# UXS-3 (UDP-glucuronate decarboxylase) in Oryza sativa [Q8W3J0]

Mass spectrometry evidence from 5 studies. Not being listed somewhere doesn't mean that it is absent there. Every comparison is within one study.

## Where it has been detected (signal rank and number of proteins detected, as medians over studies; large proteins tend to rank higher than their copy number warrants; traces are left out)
shoot  #46 of 4300 (1 study)
shoot (Oryza sativa with Rhizoctonia solani)  #51 of 4300 (1 study)
leaf (Oryza sativa with Schizotetranychus oryzae)  #140 of 510 (1 study)
seedling  #560 of 4200 (1 study)
leaf  #980 of 6200 (3 studies, 120 to 6500)

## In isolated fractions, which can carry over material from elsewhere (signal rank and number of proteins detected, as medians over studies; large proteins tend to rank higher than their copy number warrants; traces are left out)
shoot, extracellular vesicles  #530 of 3900 (1 study)
shoot, extracellular vesicles (Oryza sativa with Rhizoctonia solani)  #710 of 3300 (1 study)